== Pseudomonas aeruginosa ATP-dependent Clp protease proteolytic subunit 1 (clpP1) [Q9I2U1] ==

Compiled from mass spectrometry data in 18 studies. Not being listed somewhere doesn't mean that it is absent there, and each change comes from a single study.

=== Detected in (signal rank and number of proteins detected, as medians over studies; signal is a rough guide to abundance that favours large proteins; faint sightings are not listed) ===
* intracellular in epithelial cells (Pseudomonas aeruginosa with Homo sapiens) — no. 220 of 4200 (1 study)
* cultured cells — no. 330 of 2800 (11 studies, middle half 250 to 530)
* cultured cells (Pseudomonas aeruginosa with Pseudomonas phage phiKZ) — no. 540 of 3000 (2 studies, 390 to 680)
* cultured cells (Pseudomonas aeruginosa with Pseudomonas phage WCHPA-P1) — no. 1200 of 3400 (1 study)

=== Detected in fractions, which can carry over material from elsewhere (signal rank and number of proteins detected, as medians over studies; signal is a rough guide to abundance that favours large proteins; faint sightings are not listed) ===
* cultured cells, soluble fraction — no. 290 of 2200 (1 study)
* cultured cells, membranes — no. 460 of 3600 (1 study)
* cultured cells, extracellular vesicles — no. 380 of 1800 (1 study)

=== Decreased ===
* carbenicillin (4 h) vs untreated 4 h control — Pseudomonas aeruginosa clinical isolate LESB58 grown in cation-adjusted Mueller-Hinton broth — 1.9x (n=4)

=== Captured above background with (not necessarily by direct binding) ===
* heme probe IW39 vs DMSO, cells grown in minimal medium — probe-labelled, biotin-enriched proteins from Pseudomonas aeruginosa PAO1 cells — 2.4x (n=4)
* CyC32yne probe pull-down vs DMSO control pull-down — total lysate of Pseudomonas aeruginosa PAO1 — 2.9x (n=3)